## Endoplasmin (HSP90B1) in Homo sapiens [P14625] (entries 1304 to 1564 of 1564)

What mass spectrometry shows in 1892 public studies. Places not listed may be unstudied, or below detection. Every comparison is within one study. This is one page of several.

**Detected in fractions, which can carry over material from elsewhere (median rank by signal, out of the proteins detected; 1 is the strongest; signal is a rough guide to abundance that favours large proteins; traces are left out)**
* neutrophils, cytosol [no. 260 of 1500 (1 study)]
* HEK293T cells, polyG inclusions [no. 150 of 520 (1 study)]
* NALM-6 cells, SMA-resistant membranes [no. 170 of 580 (1 study)]
* lung, insoluble fraction [no. 270 of 1400 (1 study)]
* RL95-2 cells, extracellular vesicles [no. 280 of 1400 (1 study)]
* Expi293F cells, extracellular vesicles [no. 400 of 2900 (1 study)]
* RKO cells, culture medium [no. 350 of 2200 (1 study)]
* cerebrospinal fluid, extracellular vesicles [no. 270 of 1300 (1 study)]
* retina, extracellular vesicles [no. 270 of 1300 (1 study)]
* DiFi cells, extracellular nanoparticles [no. 280 of 1300 (1 study)]
* HEK293 cells, polysome fractions 9-10 [no. 430 of 2900 (1 study)]
* LS1034 cells, culture medium [no. 610 of 5700 (1 study)]
* amniotic fluid, depleted of abundant proteins (Homo sapiens with Human cytomegalovirus) [no. 250 of 960 (1 study)]
* angular gyrus, sarkosyl-insoluble fraction [no. 720 of 7500 (1 study)]
* substantia nigra, synaptosomes [no. 270 of 1100 (1 study)]
* monocyte-derived macrophages, culture medium [no. 260 of 930 (1 study)]
* cerebrospinal fluid, bead-enriched fraction [no. 250 of 880 (1 study)]
* kidney tubulointerstitium, extracellular matrix-enriched fraction [no. 340 of 1500 (1 study)]
* SW480 cells, culture medium [no. 620 of 5100 (1 study)]
* frontal cortex, extracellular matrix [no. 260 of 900 (1 study)]
* glomerulus, extracellular matrix-enriched fraction [no. 290 of 1100 (1 study)]
* Huh7 cells, nucleus [no. 580 of 4200 (1 study)]
* iPSC-derived cardiac fibroblast matrix, decellularized extracellular matrix [no. 680 of 5700 (1 study)]
* ARPE-19 cells, extracellular vesicles [no. 390 of 1700 (1 study)]
* AC16 cells, extracellular vesicles [no. 430 of 2000 (1 study)]
* lung, extracellular vesicles [no. 410 of 1800 (1 study)]
* breast fibroblasts, extracellular vesicles [no. 330 of 1100 (1 study)]
* HaCaT cells, cell surface [no. 320 of 1100 (1 study)]
* IMR-90 cells, insoluble fraction [no. 840 of 7300 (1 study)]
* amniotic fluid, extracellular vesicles [no. 640 of 4100 (2 studies, 310 to 970)]
* dermal fibroblasts, extracellular matrix [no. 380 of 1400 (1 study)]
* HL-60 cells, nucleus [no. 440 of 1900 (1 study)]
* fetal cortex cerebroids, insoluble extracellular matrix fraction [no. 530 of 2500 (1 study)]
* keratinocytes, integrin adhesion complexes [no. 420 of 1500 (1 study)]
* urine, extracellular vesicles [no. 540 of 2200 (4 studies, 260 to 820)]
* RPE1 cells, chromatin [no. 860 of 4600 (1 study)]
* C91/PL cells, virions (Homo sapiens with Human T-lymphotropic virus 1) [no. 610 of 2100 (1 study)]
* KBM-7 cells, chromatin [no. 780 of 3200 (1 study)]
* brain, sarkosyl-insoluble fraction [no. 740 of 2500 (1 study)]
* HEK293 cells, chromatin [no. 1300 of 4500 (1 study)]

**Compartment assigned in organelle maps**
* endoplasmic reticulum [MRC-5 cells, fibroblasts, HFFF2 cells, U2OS cells, liver, HEK293 cells, SGBS adipocytes, THP-1 cells, iNeurons, CFBE41o- cells, A549 cells]

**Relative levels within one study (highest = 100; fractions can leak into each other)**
* endometrium cancer cell lines 100, central nervous system cancer cell lines 89, urinary tract cancer cells 81, soft tissue cancer cell lines 77, down to haematopoietic and lymphoid cancer cell lines 36
* PC-3 cells 100, RERF-LC-KJ cells 48, ABC-1 cells 28
* hCMEC/D3 cells crude membranes 100, hCMEC/D3 cells plasma membrane 61, HBMEC/ciB cells crude membranes 59, HBMEC/ciB cells plasma membrane 39
* HCC1569 cells 100, BT-549 cells 59, SK-BR-3 cells 45, HCC1187 cells 43, down to HCC1954 cells 34
* hepatocytes 100, Kupffer cells 42, hepatic stellate cells 33, liver sinusoidal endothelial cells 21
* SUP-B15 cells cell surface 100, BV-173 cells cell surface 88, TOM-1 cells cell surface 80, EBV B lymphoblastoid cells cell surface 42, down to KOPN-8 cells cell surface 14
* HL-60 cells 100, NB4 cells 86, THP-1 cells 75, Kasumi-1 cells 66, down to RS4;11 cells 24
* RPMI-7951 cells 100, A375 cells 76, SH-4 cells 74, SK-MEL-3 cells 63, down to SK-MEL-1 cells 25
* mature scar 100, fibroblastic foci 50, lung alveoli 49
* Caco-2 cells membranes 100, PNT2 cells membranes 41, SK-BR-3 cells membranes 35
* SK-N-AS cells 100, CAL-33 cells 51, Jurkat cells 43, HEK293T cells 38
* RPE1 cells 100, HCT116 cells 83, U2OS cells 64, HEK293T cells 46
* HepG2 cells 100, PLC/PRF/5 cells 91, Huh7 cells 69, SNU-387 cells 64, down to HuH-1 cells 21
* A431 cells 100, SK-MEL-147 cells 78, BLM cells 67, SK-MEL-2 cells 67, down to Jurkat cells 40
* MM.1S cells extracellular vesicles 100, U266 cells extracellular vesicles 38, H929 cells extracellular vesicles 24
* cancer-associated fibroblasts culture medium 100, colorectal cancer cell lines culture medium 65, pancreatic cancer cell lines culture medium 57, lung cancer cell lines culture medium 56
* SW1990 cells 100, AsPC-1 cells 84, Panc 10.05 cells 69, HPAC cells 59, down to MIA PaCa-2 cells 36
* HepG2 cells 100, PLC/PRF/5 cells 91, Huh7 cells 69, SNU-387 cells 63, down to HuH-1 cells 21
* NCI-H1437 cells culture medium 100, NCI-H23 cells culture medium 63, NCI-H1975 cells culture medium 27
* fractions of blood plasma: extracellular vesicles 100, depleted of abundant proteins 27
* pancreatic stellate cells 100, PANC-1 and stellate cell co-culture 65, PANC-1 cells 49
* OVSAHO cells 100, IGROV1 cells 71, JHOC-5 cells 58, KURAMOCHI cells 58, down to ES-2 cells 45
* bone marrow reticulocytes 100, reticulocytes 4
* fractions of neural stem cells: cytosol 100, whole 91, nucleus 35
* NOMO-1 cells 100, MOLM-16 cells 48, K562 cells 46
* BT-549 cells 100, MCF10A cells 88, MDA-MB-231 cells 49
* distal colon 100, proximal colon 72, terminal ileum 41
* fractions of HEK293T cells: REEP5-positive ER membrane vesicles 100, microsomes 17, whole 8
* fractions of HEK293T cells: SEC61b-positive ER membrane vesicles 100, microsomes 20, whole 9
* fractions of aorta: anion exchange early peak 100, anion exchange late peak 52, whole extract 23
* fractions of aorta: anion exchange late peak 100, heparin cation exchange peak 45, whole extract 40
* fractions of MDA-MB-231 cells: motile vesicles 100, large extracellular vesicles 76, blebbisomes 38, small extracellular vesicles 7

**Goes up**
* 6 Gy irradiation (48 h) vs untreated, in PBRM1 knockout cells [human 1BR3-hTERT immortalized fibroblasts]: 1.3× (n=2)
* 22Rv1 prostate cancer cells vs benign RWPE-1 cells, both in MEM [human 22Rv1 prostate cancer cells vs human RWPE-1 benign prostate epithelial cells]: 6× (n=3)
* tunicamycin vs untreated, in parental cells [human A375 melanoma cells]: 3.1× (n=3, technical repeats)
* doxycycline-induced EWSR1-FLI1 knockdown vs untreated [human A673 Ewing sarcoma cells with doxycycline-inducible EWSR1-FLI1 shRNA]: 1.7× (n=3)
* ulcerative colitis affected area vs control [ascending colon biopsies from pediatric patients]: 1.9× (n=30)
* EBV infection (7 days) vs uninfected [primary B cells isolated from human peripheral blood and cultured]: 1.8× (n=3)
* EBV infection (14 days) vs uninfected [primary B cells isolated from human peripheral blood and cultured]: 2.8× (n=3)
* EBV infection (28 days) vs uninfected [primary B cells isolated from human peripheral blood and cultured]: 3.4× (n=3)
* ARDS vs healthy control [sorted CD14++CD16- classical blood monocytes of adults]: 2.6× (n=4)
* activated platelet-rich plasma vs platelet-poor plasma [blood plasma fractions of elderly patients after depletion of abundant proteins]: 3× (n=32)
* ARDS vs healthy controls [serum from human adults]: 1.8× (n=5)
* ventilator-associated pneumonia vs healthy controls [serum from human adults]: 1.7× (n=4)
* bone marrow (immature) reticulocytes vs circulating reticulocytes [human bone marrow reticulocytes vs human circulating reticulocytes isolated from peripheral blood]: 21× (n=4)
* 50 µM morphine (24 h) vs untreated [extracellular vesicles released by primary human brain microvascular endothelial cells grown in culture]: 2.2× (n=3)
* 100 µM morphine (24 h) vs untreated [extracellular vesicles released by primary human brain microvascular endothelial cells grown in culture]: 2.4× (n=3)
* 3D culture vs 2D culture [human C3A hepatocellular carcinoma cells]: 1.7× (n=3)
* 24 h after BCR stimulation vs before stimulation [primary chronic lymphocytic leukemia B cells from peripheral blood of patients, cultured ex vivo]: 1.6× (n=6)
* 48 h after BCR stimulation vs before stimulation [primary chronic lymphocytic leukemia B cells from peripheral blood of patients, cultured ex vivo]: 2.1× (n=6)
* 96 h after BCR stimulation vs before stimulation [primary chronic lymphocytic leukemia B cells from peripheral blood of patients, cultured ex vivo]: 2.7× (n=6)
* STM METTL3 inhibitor vs DMSO [cultured human cells]: 1.5× (n=4)
* 3D bioreactor vs 2D plate culture, exomeres [conditioned medium of human DiFi colorectal cancer cells]: 3.1× (n=3)
* Barrett's esophagus vs normal esophagus [esophageal biopsies from humans]: 3.2× (n=5)
* USP18 knockout vs wild type, both treated with IFN [human HAP1 cells]: 1.6× (n=3)
* EGFR L858R vs GFP, both with wild-type p53 [serum-free conditioned medium of human HBEC3-KT bronchial epithelial cells]: 1.3× (n=3)
* E326K GCase overexpression vs empty vector [human Flp-In T-REx HEK293 cells inducibly expressing V5-FLAG-tagged GCase or empty vector]: 2.6× (n=2)
* L444P GCase overexpression vs empty vector [human Flp-In T-REx HEK293 cells inducibly expressing V5-FLAG-tagged GCase or empty vector]: 2.1× (n=2)
* ATP5F1B knockout vs wild type [human HEK293 cells]: 1.5× (n=3)
* chronic heat stress 39 °C for 4 days vs 37 °C, wild type [human HEK293T cells]: 1.6× (n=3)
* chronic heat stress 39 °C for 4 days vs 37 °C, Hsp90α knockout [human HEK293T cells]: 1.7× (n=3)
* chronic heat stress 39 °C for 4 days vs 37 °C, Hsp90β knockout [human HEK293T cells]: 1.8× (n=3)
* TSPAN3 overexpression vs CD63 overexpression [extracellular vesicles from human HEK-293T cells]: 2.4× (n=3)
* MG132 vs DMSO in complete medium [human HEK293T cells]: 1.5× (n=4)
* vaccinia virus infection (18 h) vs mock [human HFFF-TERT fibroblasts, cell-surface glycoprotein enrichment]: 1.7× (n=2)
* RSL3 vs vehicle (DMSO) [human HT-1080 fibrosarcoma cells]: 1.5× (n=3)
* dengue virus 2 infection vs mock, in empty-vector control cells [human Huh7.5 hepatoma cells transduced with lentivirus]: 1.7× (n=5)
* differentiation time point 10 vs time point 1 [human iPSC-derived NGN2-induced glutamatergic neurons]: 1.9× (n=2)
* ATG12 knockout vs wild type [human H9 embryonic stem cell-derived induced neurons at day 20 of differentiation]: 1.5× (n=4)
* Crohn's disease vs healthy control [intestinal biopsies (ileum or colon) from newly diagnosed, treatment-naive patients and healthy controls]: 1.6× (n=67)
* JC polyomavirus infection (day 21) vs mock infection [small extracellular vesicles from the supernatant of human iPSC-derived astrocytes]: 1.7× (n=4)
* JC polyomavirus infection (day 28) vs mock infection [small extracellular vesicles from the supernatant of human iPSC-derived astrocytes]: 1.9× (n=4)
* day 4 of differentiation vs day 0 iPSCs [human Ff-I01 iPSCs differentiated into hepatocyte-like cells in 2D culture]: 1.6× (n=2)
* day 11 of differentiation vs day 0 iPSCs [human Ff-I01 iPSCs differentiated into hepatocyte-like cells in 2D culture]: 1.4× (n=3)
* day 13 of differentiation vs day 0 iPSCs [human Ff-I01 iPSCs differentiated into hepatocyte-like cells in 2D culture]: 2× (n=3)
* day 17 of differentiation vs day 0 iPSCs [human Ff-I01 iPSCs differentiated into hepatocyte-like cells in 2D culture]: 3.4× (n=2)
* day 21 of differentiation vs day 0 iPSCs [human Ff-I01 iPSCs differentiated into hepatocyte-like cells in 2D culture]: 2.7× (n=3)
* activation for 18 h vs unstimulated [human Jurkat T cells]: 1.7× (n=3)
* CDS2 knockout vs control sgRNA [human K562 leukemia cells]: 1.6× (n=4)
* LIN28A overexpression vs empty vector [human K562 cells stably transduced with a lentiviral vector]: 1.4× (n=3)
* polyomavirus BK nephropathy vs stable graft function control [formalin-fixed paraffin-embedded kidney transplant biopsies from patients]: 2.9× (n=5, technical repeats)
* differentiation day 3 (72 h) vs proliferating myoblasts (day -1) [immortalized human KM155C25 skeletal muscle satellite cells]: 1.3× (n=3)
* differentiation day 4 (96 h) vs proliferating myoblasts (day -1) [immortalized human KM155C25 skeletal muscle satellite cells]: 1.6× (n=3)
* compound T (48 h) vs DMSO [human LNCaP cells]: 1.6× (n=3)
* idiopathic pulmonary fibrosis vs control [lung tissue biopsies from adult patients]: 1.6× (n=11)
* lung adenocarcinoma vs matched adjacent normal lung [surgically resected lung tissue from lung adenocarcinoma patients]: 1.7× (n=22)
* M2a vs M1 polarization, both in 2D culture [human macrophages cultured on type I collagen]: 1.9× (n=2)
* palbociclib (7 days) vs DMSO, in serum-containing medium [human MDA-MB-231 breast cancer cells]: 1.4× (n=2)
* palbociclib (7 days) vs DMSO [serum-free culture medium of human MDA-MB-231 breast cancer cells]: 1.5× (n=3)
* E14 (1 µM, 18 h) vs DMSO [human MM.1S multiple myeloma cells]: 1.7× (n=4)
* severe COVID-19 vs healthy [cytosol of blood neutrophils from people]: 4.8× (n=4)
* critical COVID-19 vs healthy [cytosol of blood neutrophils from people]: 5.5× (n=4)
* JWJ-01-306 (5 days) vs DMSO [human pancreatic ductal adenocarcinoma cells]: 2.6× (n=3)
* sotorasib plus JWJ-01-306 vs sotorasib alone (5 days) [human pancreatic ductal adenocarcinoma cells]: 2× (n=3)
* day 59 duct-like organoids vs day 13 pancreatic progenitors [pancreatic cells differentiated in vitro from human embryonic stem cell line HUES8]: 2.2× (n=3)
* crenolanib vs PDGFB [conditioned medium of human pancreatic stellate cells]: 1.5× (n=3)
* 5 uM brequinar (24 h) vs DMSO [human PaTu-8988T pancreatic cancer cells]: 1.3× (n=3)
* PC3 prostate cancer cells vs benign RWPE-1 cells, both in MEM [human PC3 prostate cancer cells vs human RWPE-1 benign prostate epithelial cells]: 2.6× (n=3)
* compound T (48 h) vs DMSO [human PC3 cells]: 1.7× (n=3)
* castration-resistant LNCaP-AI vs hormone-naive LNCaP tumours [orthotopic tumours from human LNCaP prostate cancer cells grown in the prostate of male nude mice]: 2.6× (n=3)
* KSFM vs MEM culture medium in RWPE-1 cells [human RWPE-1 benign prostate epithelial cells]: 2× (n=3)
* retinoic acid in 10% FBS for 6 days vs undifferentiated [human SH-SY5Y neuroblastoma cells]: 1.7× (n=3)
* retinoic acid then retinoic acid plus TPA in 10% FBS for 6 days vs undifferentiated [human SH-SY5Y neuroblastoma cells]: 2.2× (n=3)
* retinoic acid then retinoic acid plus TPA in 3% FBS for 6 days vs undifferentiated [human SH-SY5Y neuroblastoma cells]: 1.9× (n=3)
* FB23-2 (8 µM, 24 h) vs DMSO [patient-derived SU-DIPGXIII diffuse midline glioma cells]: 2.3× (n=3)
* Semliki Forest virus infection vs mock [human THP-1 cells]: 1.7× (n=4)
* MVA infection (12 h) vs mock-infected (12 h) [PMA-differentiated human THP-1 macrophages]: 1.4× (n=2)
* MVA infection with cytosine arabinoside (12 h) vs mock-infected (12 h) [PMA-differentiated human THP-1 macrophages]: 1.4× (n=2)
* CKD stage 5 vs CKD stage 1 [urine of adult people]: 4.7× (n=9)
* reconditioning with whole blood vs decellularized [tissue-engineered human veins]: 1.6× (n=15)

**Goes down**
* day 25 vs day 0 of differentiation [human cerebral organoids derived from stem cells]: 1.5× (n=4)
* day 43 vs day 0 of differentiation [human cerebral organoids derived from stem cells]: 1.6× (n=4)
* day 70 vs day 0 of differentiation [human cerebral organoids derived from stem cells]: 1.9× (n=4)
* day 120 vs day 0 of differentiation [human cerebral organoids derived from stem cells]: 1.9× (n=4)
* wild-type anastellin (30 µM, 24 h) vs untreated [conditioned basal media from primary human coronary artery smooth muscle cells]: 11× (n=3)
* L37AY40A mutant anastellin (30 µM, 24 h) vs untreated [conditioned basal media from primary human coronary artery smooth muscle cells]: 2.6× (n=3)
* 14 days of differentiation (PBS) vs undifferentiated [human neural stem cells differentiated in culture for 14 days vs human neural stem cells in culture]: 1.9× (n=3)
* 30 days of differentiation vs undifferentiated stem cells [human neocortex-derived neuroepithelial stem cell cultures]: 1.8× (n=3)
* 90 days of differentiation vs undifferentiated stem cells [human neocortex-derived neuroepithelial stem cell cultures]: 2.5× (n=3)
* neoplastic parenchyma vs histologically healthy acinar parenchyma [microdissected parenchymal regions of pancreas from pancreatic ductal adenocarcinoma patients]: 2× (n=9)
* UVA irradiation (24 h) vs unirradiated [human HaCaT keratinocyte cell line]: 1.8× (n=5)
* formalin fixation vs fresh-frozen, 120 min heat incubation [human HEK293 cells]: 1.6× (n=4)
* HNF4A DNA-binding domain deletion vs wild type, at day 9 [hepatic progenitor cells (day 9 of differentiation) derived from human embryonic stem cells]: 2.3× (n=4)
* HNF4A DNA-binding domain deletion vs wild type, at day 16 [immature hepatocytes (day 16 of differentiation) derived from human embryonic stem cells]: 1.6× (n=4)
* 5 uM alpha-amanitin (24 h) vs DMSO control [secretome (conditioned medium) of human Huh-7 cells]: 1.6× (n=2)
* Ngn2-induced neurons (18 days) vs hiPSCs [human hiPSC-derived Ngn2-induced neurons vs human hiPSCs]: 1.8× (n=2)
* day 4 vs day 0 of neuronal differentiation [H9 human embryonic stem cells differentiating into induced neurons by NGN2 induction]: 1.5× (n=2)
* day 6 vs day 0 of neuronal differentiation [H9 human embryonic stem cells differentiating into induced neurons by NGN2 induction]: 1.6× (n=2)
* day 8 vs day 0 of neuronal differentiation [H9 human embryonic stem cells differentiating into induced neurons by NGN2 induction]: 1.7× (n=2)
* day 10 vs day 0 of neuronal differentiation [H9 human embryonic stem cells differentiating into induced neurons by NGN2 induction]: 1.7× (n=2)
* day 12 vs day 0 of neuronal differentiation [H9 human embryonic stem cells differentiating into induced neurons by NGN2 induction]: 1.9× (n=2)
* day 60 vs day 5 of maturation, cTnC D65A mutant [human iPSC-derived cardiomyocytes]: 1.7× (n=3)
* day 7 of neuronal differentiation vs undifferentiated iPSCs [human KOLF2.1J iPSCs differentiated into neurons in culture]: 1.5× (n=5)
* day 10 of neuronal differentiation vs undifferentiated iPSCs [human KOLF2.1J iPSCs differentiated into neurons in culture]: 1.9× (n=5)
* day 14 of neuronal differentiation vs undifferentiated iPSCs [human KOLF2.1J iPSCs differentiated into neurons in culture]: 2.1× (n=5)
* day 21 of neuronal differentiation vs undifferentiated iPSCs [human KOLF2.1J iPSCs differentiated into neurons in culture]: 2.6× (n=5)
* day 28 of neuronal differentiation vs undifferentiated iPSCs [human KOLF2.1J iPSCs differentiated into neurons in culture]: 2.5× (n=5)
* chronic BRAF-inhibitor resistant vs parental, both DMSO-treated [human K029A melanoma cells]: 1.6× (n=3)
* TGF-β1 (48 h) vs untreated [culture medium of human kidney PDGFRβ+ mesenchymal cells]: 1.3× (n=3)
* severe alcohol-related hepatitis vs healthy liver [RIPA-soluble protein fraction of human liver tissue]: 1.6× (n=11)
* CL1-5 cell line vs CL1-0 cell line [membrane proteins from human lung adenocarcinoma cell lines]: 2.3× (n=3)
* MDA-MB-231 triple-negative breast cancer cells vs non-tumorigenic MCF-10A cells [human MDA-MB-231 breast cancer cells vs human MCF-10A breast epithelial cells]: 1.8× (n=9)
* CPYPP (10 µM, 24 h) vs untreated [human MDA-MB-435 cells]: 1.5× (n=2)
* formalin-fixed paraffin-embedded vs fresh frozen preservation [WHO grade I meningioma tumour tissue from patients]: 1.7× (n=8)
* PAR2 agonist AC 264613 (100 µM, 3 h) vs untreated [neutrophil extracellular traps released by human blood neutrophils]: 4.2× (n=3)
* acinar cell carcinoma vs normal [formalin-fixed paraffin-embedded pancreas tissue from people]: 1.7× (n=9)
* pancreatoblastoma vs normal [formalin-fixed paraffin-embedded pancreas tissue from people]: 1.9× (n=9)
* pancreatic ductal adenocarcinoma vs normal [formalin-fixed paraffin-embedded pancreas tissue from people]: 3× (n=9)
* castration-resistant VCaP-CR vs hormone-naive VCaP tumours [orthotopic tumours from human VCaP prostate cancer cells grown in the prostate of male nude mice]: 2.1× (n=3)
* STAU1 knockdown vs control [human RD embryonal rhabdomyosarcoma cells]: 1.6× (n=3)
* 48 h after enzymatic dissociation vs undissociated monolayer [human induced pluripotent stem cell-derived retinal pigment epithelium monolayers]: 1.3× (n=3)
* enlarged cells vs contact-inhibited cells, both in palbociclib for 6 days [human RPE1 cells arrested in G1 with palbociclib]: 1.7× (n=3)
* TNF plus cycloheximide (24 h) vs before treatment [culture supernatant of human THP-1 cells]: 2.8× (n=4)

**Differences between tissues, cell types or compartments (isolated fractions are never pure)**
* adipocyte-fraction EVs vs stromal vascular fraction EVs [Homo sapiens extracellular vesicles]: 7.3× higher (n=11)
* anion exchange late peak vs protein extract [guanidine-HCl extracts of thoracic aortic aneurysm tissue from patients]: 2.2× higher (n=3)
* anion exchange early peak vs protein extract [guanidine-HCl extracts of thoracic aortic aneurysm tissue from patients]: 4.2× higher (n=3)
* anion exchange late peak vs early peak [guanidine-HCl extracts of thoracic aortic aneurysm tissue from patients]: 1.8× lower (n=3)
* EV-rich SEC fraction vs bulk protein SEC fraction [Homo sapiens ascites]: 7.3× higher (n=12)
* density fraction 4 (endo-lysosomal-enriched EVs) vs fraction 1 (plasma membrane-enriched EVs) [extracellular vesicles isolated by density gradient from postmortem brain tissue of individuals with Alzheimer's disease]: 2.2× higher (n=8)
* density fraction 7 (mitochondria-enriched EVs) vs fraction 4 (endo-lysosomal-enriched EVs) [extracellular vesicles isolated by density gradient from postmortem brain tissue of individuals with Alzheimer's disease]: 2× higher (n=8)
* density fraction 8 vs fraction 1 [extracellular vesicles isolated by density gradient from postmortem brain tissue of individuals with Alzheimer's disease]: 2× higher (n=5)
* CAF secretome vs colorectal cancer cell secretome [Homo sapiens culture medium]: 1.6× higher (n=9)
* cancer-associated fibroblasts vs cancer cell lines [Homo sapiens]: 2× higher (n=3)
* P1 subpopulation vs unfractionated bulk sEVs [Homo sapiens cardiac progenitor cells extracellular vesicles]: 2.8× lower (n=4)
* P2 subpopulation vs unfractionated bulk sEVs [Homo sapiens cardiac progenitor cells extracellular vesicles]: 1.9× lower (n=4)
* membrane/organelle fraction vs cytosol, resting cells [Homo sapiens CD4+ T cells]: 3.4× higher (n=3)
* extracellular vesicles vs input CSF [Homo sapiens cerebrospinal fluid]: 2.1× higher (n=2, technical repeats)
* nucleus vs cytoplasm in mock-infected cells [Homo sapiens cultured cells]: 5.4× lower (n=4)
* exomeres vs extracellular vesicle pellet, 2D culture [conditioned medium of human DiFi colorectal cancer cells]: 3.1× higher (n=3)
* supermeres vs extracellular vesicle pellet, 2D culture [conditioned medium of human DiFi colorectal cancer cells]: 5.7× higher (n=3)
* fibroblastic foci vs IPF alveoli [laser-capture microdissected formalin-fixed lung tissue from humans]: 1.7× higher (n=12)
* fibroblasts vs iPSCs [Homo sapiens]: 1.6× higher (n=3)
* foreskin fibroblasts vs HS980 embryonic stem cells [Homo sapiens]: 1.3× higher (n=3)
* nuclear vs cytoplasmic fraction, mock-infected [Homo sapiens foreskin fibroblasts]: 8× lower (n=3)
* tumor cell regions vs cancer-associated fibroblast regions [Homo sapiens]: 2× lower (n=3)
* plasma membrane vs crude membrane in HBMEC/ciB cells [Homo sapiens HBMEC/ciB cells]: 1.5× lower (n=3)
* HBMEC/ciB vs hCMEC/D3 plasma membrane [Homo sapiens plasma membrane]: 1.5× lower (n=3)
* plasma membrane vs crude membrane in hCMEC/D3 cells [Homo sapiens hCMEC/D3 cells]: 1.7× lower (n=3)
* immortalized HCMEC/D3 cells vs primary HBMVEC [Homo sapiens]: 2× lower (n=3)
* nuclear fraction vs cytoplasmic fraction [Homo sapiens HEK293F cells]: 5.5× lower (n=4)
* microsomes vs cell lysate [human HEK293T cells expressing cleavable epitope-tagged REEP5]: 2× higher (n=3)
* microsomes vs cell lysate [human HEK293T cells expressing cleavable epitope-tagged SEC61b]: 2× higher (n=3)
* hepatic stellate cells vs hepatocytes [Homo sapiens]: 2.6× lower (n=3)
* HepG2 cells vs PH5CH hepatocytes [Homo sapiens]: 2.8× higher (n=3)
* Huh-7 Lunet hepatoma cells vs HEK293 cells [Homo sapiens]: 2.4× higher (n=4)
* hiPS cells vs HEK293 cells, both carrying inducible KRAB-dCas9 [Homo sapiens]: 2× higher (n=3)
* neurites vs somata, wild-type ZNF804A [Homo sapiens iPSC-derived cortical neurons]: 1.7× lower (n=5)
* 100,000 g pellet vs 10,000 g pellet [extracellular vesicles from conditioned medium of human Jurkat cells]: 2× lower (n=3)
* KURAMOCHI vs OVSAHO cells [Homo sapiens]: 1.7× lower (n=6)
* liver sinusoidal endothelial cells vs hepatocytes [Homo sapiens]: 4.7× lower (n=3)
* low-density vs normal-density neutrophils, both from G-CSF-treated donors [Homo sapiens]: 1.9× higher (n=6)
* low-density vs normal-density neutrophils, both after surgery [Homo sapiens]: 2.2× higher (n=4)
* MoVes vs small EVs [extracellular vesicles from human MDA-MB-231 breast cancer cells]: 15× higher (n=3)
* monocytes vs CD8+ T cells [Homo sapiens]: 3.6× higher (n=4)
* extracellular vesicle fraction vs soluble factor fraction [serum-free conditioned medium of human MRC5 lung fibroblasts]: 10× lower (n=5)
* nucleus vs whole cell input [human neural stem cells]: 2.6× lower (n=4)
* nucleus vs cytosol [human neural stem cells]: 2.8× lower (n=4)
* islets vs exocrine tissue, non-pregnant [Homo sapiens]: 1.6× lower (n=6)
* large EVs vs small EVs, both from non-demented controls [Homo sapiens prefrontal cortex]: 13× higher (n=3, technical repeats)
* SCC-25 cells vs HSC-6 cells [Homo sapiens]: 1.6× higher (n=3)
* small extracellular vesicles vs cell lysate [human SW480 colorectal cancer cells]: 27× lower (n=3)
* large extracellular vesicles vs cell lysate [human SW480 colorectal cancer cells]: 8.6× lower (n=3)
* small extracellular vesicles vs cell lysate [human SW620 colorectal cancer cells]: 11× lower (n=3)
* large extracellular vesicles vs cell lysate [human SW620 colorectal cancer cells]: 3× lower (n=3)
* whole adipose tissue vs stromal vascular fraction [Homo sapiens]: 1.5× lower (n=7)

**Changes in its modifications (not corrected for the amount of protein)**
* K300 acetylation (P14625): HDAC3 knockout with catalytically inactive HDAC3 vs wild type [human HAP1 cells]: 1.4× higher (n=3)
* K319 acetylation (P14625): MS-275 (3 µM, 24 h) vs untreated [human HAP1 cells]: 1.3× higher (n=3)
* K603 acetylation (P14625): MS-275 (3 µM, 24 h) vs untreated [human HAP1 cells]: 1.3× higher (n=3)
* S306 phosphorylation (P14625): hypoxia and glucose deprivation vs normoxia and glucose-replete [human 5637 bladder cancer cells]: 2.2× higher (n=3)
* S306 phosphorylation (P14625): SARS-CoV-2 infection (24 h) vs mock [human A549-ACE2 cells]: 2.4× higher (n=3)
* S306 phosphorylation (P14625): vvDD-IL2 vaccinia virus infection vs mock [human PANC-1 pancreatic carcinoma cells]: 1.5× higher (n=4)
* S306 phosphorylation (P14625): 10 µM L41 (72 h) vs untreated [human U251 glioblastoma cells]: 3.8× lower (n=4)
* S447 phosphorylation (P14625): DYRK1B-SFB overexpression (doxycycline, 36 h) vs DYRK1B control line [human RPE1 epithelial cells]: 1.5× higher (n=2)
* S674 phosphorylation (P14625): 10% serum (10 min) vs untreated [human HepG2 cells]: 38× lower (n=4)
* Y401 phosphorylation (P14625): pancreatic tumor vs non-tumor tissue [human pancreatic tissue]: 4× lower (n=15)
* Y652 phosphotyrosine (P14625): pirtobrutinib vs DMSO in wild-type BTK cells [human TMD8 lymphoma cells expressing BTK]: 2.2× lower (n=2)
* Y652 phosphotyrosine (P14625): pirtobrutinib vs DMSO in BTK L528W cells [human TMD8 lymphoma cells expressing BTK]: 7.1× lower (n=3)
* Y652 phosphotyrosine (P14625): ETC-159 (56 h) vs vehicle [orthotopic xenograft tumours of human HPAF-II pancreatic cancer cells in NSG mice]: quantified only in vehicle (n=5)
* Y677 phosphorylation (P14625): pancreatic tumor vs non-tumor tissue [human pancreatic tissue]: 4.4× lower (n=15)
* Y677 phosphotyrosine (P14625): ETC-159 (56 h) vs vehicle [orthotopic xenograft tumours of human HPAF-II pancreatic cancer cells in NSG mice]: quantified only in vehicle (n=5)